== Peptidylprolyl isomerase (FKBP1A) in Callithrix jacchus ==

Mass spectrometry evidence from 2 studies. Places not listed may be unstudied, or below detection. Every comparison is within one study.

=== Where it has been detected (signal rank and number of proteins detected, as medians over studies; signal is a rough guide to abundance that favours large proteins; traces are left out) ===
* testicular peritubular cells [no. 180 of 2200 (1 study)]
* testis [no. 310 of 2500 (1 study)]

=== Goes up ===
* immortalized marmoset testicular peritubular cells (iMKTPC) in culture; bleomycin (25 µg/ml, 24 h, analysed after 10 days) vs DMSO vehicle: 1.7-fold (n=4)